Lpin Phosphatidate phosphatase in Drosophila melanogaster

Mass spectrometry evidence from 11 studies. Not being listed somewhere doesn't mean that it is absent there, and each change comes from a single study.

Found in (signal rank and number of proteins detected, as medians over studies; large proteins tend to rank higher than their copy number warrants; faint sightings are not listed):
  head [rank 1600 of 5800 (2 studies, 1600 to 1700)]
  prepupa [rank 2000 of 6900 (1 study)]
  S2R+ cells [rank 1700 of 4200 (1 study)]
  whole body [rank 2100 of 4900 (2 studies, 2000 to 2200)]
  larva [rank 2200 of 5100 (2 studies, 2100 to 2200)]
  midgut [rank 1600 of 2400 (1 study)]
  testis [rank 3000 of 5700 (1 study)]

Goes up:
  POLγ exonuclease-deficient mtDNA mutator vs tamas wild-type control — fat body of third instar Drosophila melanogaster larvae — 2x (n=4)
  salm knockdown vs wild type — indirect flight muscles of adult Drosophila melanogaster — 1.6x (n=2)

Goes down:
  Virilizer knockdown vs lacZ control knockdown — Drosophila S2R+ cells — 1.6x (n=4)

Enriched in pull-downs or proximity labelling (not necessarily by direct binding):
  Golgi Mgat2-TurboID vs lacZ without TurboID — NeutrAvidin pull-downs of biotinylated proteins from fat body of Drosophila melanogaster larvae 6 h after wing imaginal disc ablation — 29x (n=3)
  cytosolic V5-TurboID vs lacZ without TurboID — NeutrAvidin pull-downs of biotinylated proteins from fat body of Drosophila melanogaster larvae 6 h after wing imaginal disc ablation — 55x (n=3)
  Golgi Mgat2-TurboID vs lacZ without TurboID — NeutrAvidin pull-downs of biotinylated proteins from fat body of Drosophila melanogaster larvae 0 h after wing imaginal disc ablation — 35x (n=3)
  cytosolic V5-TurboID vs lacZ without TurboID — NeutrAvidin pull-downs of biotinylated proteins from fat body of Drosophila melanogaster larvae 0 h after wing imaginal disc ablation — 67x (n=3); this study has 3 more such comparisons
  anti-BRP immunoprecipitation vs IgG control — immunoprecipitates from synaptosome preparations of adult Drosophila melanogaster heads — 8.9x (n=4)
  ER BirA*G3-ER vs lacZ control without TurboID — biotinylated proteins pulled down from larval hemolymph of Drosophila melanogaster expressing a biotin ligase in the fat body — 6x (n=3)

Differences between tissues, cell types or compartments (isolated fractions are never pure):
  jump muscle vs flight muscle — Drosophila melanogaster — 1.7x higher (n=2)